# Mus musculus Tex12 (Testis-expressed protein 12) [Q9CR81]

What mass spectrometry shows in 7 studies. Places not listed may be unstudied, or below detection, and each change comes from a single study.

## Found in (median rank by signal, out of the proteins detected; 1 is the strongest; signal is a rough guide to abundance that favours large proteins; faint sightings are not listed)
• spermatocytes; #1700 of 7000 (1 study)
• round spermatids; #1700 of 6100 (2 studies, 1400 to 2000)
• testis; #2600 of 7200 (5 studies, 2300 to 4200)
• spermatogonia; #4300 of 7300 (1 study)

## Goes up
• sorted male germ cells from mouse testis | zygotene vs leptotene spermatocytes | 3.8x (n=3)

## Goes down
• testes of postnatal day 14 mice | Stra8-Cre Rnu11 (U11 snRNA) knockout vs control | 2.3x (n=3)